## Tars – Threonyl-tRNA synthetase, cytoplasmic in Mus musculus

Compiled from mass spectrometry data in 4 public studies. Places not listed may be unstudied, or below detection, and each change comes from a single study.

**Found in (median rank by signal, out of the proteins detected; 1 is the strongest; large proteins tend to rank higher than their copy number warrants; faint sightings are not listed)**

• muscle: no. 780 of 3500 (1 study)
• Hepa 1-6 cells: no. 1200 of 4500 (1 study)
• oocytes: no. 1000 of 1500 (1 study)

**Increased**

• Ndufs4 knockout vs non-targeting control [allograft tumors of mouse melanoma cells grown in C57BL/6 mice]: 1.4× (n=4)